HSPA4L (Heat shock protein family A (Hsp70) member 4 like) in Sus scrofa

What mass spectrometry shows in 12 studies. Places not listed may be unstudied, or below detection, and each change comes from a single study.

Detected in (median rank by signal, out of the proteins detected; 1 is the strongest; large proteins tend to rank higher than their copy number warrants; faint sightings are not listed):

  cerebral cortex [rank 270 of 4600 (1 study)]
  caudate nucleus [rank 300 of 5100 (1 study)]
  pituitary gland [rank 480 of 6400 (1 study)]
  sperm [rank 280 of 1300 (1 study)]
  granulosa cells [rank 740 of 3700 (2 studies, 150 to 1300)]
  pancreatic ductal organoids [rank 1800 of 8300 (1 study)]
  oocytes [rank 1000 of 1700 (1 study)]
  right ventricle [rank 3200 of 5000 (1 study)]
  left atrium [rank 3300 of 5200 (1 study)]
  right atrium [rank 3300 of 5200 (1 study)]
  lung [rank 3600 of 6100 (1 study)]
  left ventricle [rank 3400 of 5000 (1 study)]
  pancreas [rank 3800 of 6000 (1 study)]
  anterior pituitary cells [rank 4300 of 6400 (1 study)]

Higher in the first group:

  6 months vs 0 months old, small-body Lijiang pigs, in longissimus dorsi muscle of small-body Lijiang pigs: 4.2× (n=3)